PF3D7_1352000 (GTP-binding protein, putative) in Plasmodium falciparum

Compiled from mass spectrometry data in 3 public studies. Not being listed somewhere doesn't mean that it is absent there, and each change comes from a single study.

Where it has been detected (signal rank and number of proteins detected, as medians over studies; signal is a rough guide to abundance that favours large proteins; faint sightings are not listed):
cultured cells: #2400 of 3800 (2 studies, 2300 to 2400)
gametocytes: #2600 of 4300 (1 study)
asexual blood stage (Plasmodium falciparum with Homo sapiens): #3200 of 5900 (1 study)

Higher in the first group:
GD1 knockout vs wild type, day 5 — Plasmodium falciparum gametocytes in cultured human red blood cells — 1.5x (n=5)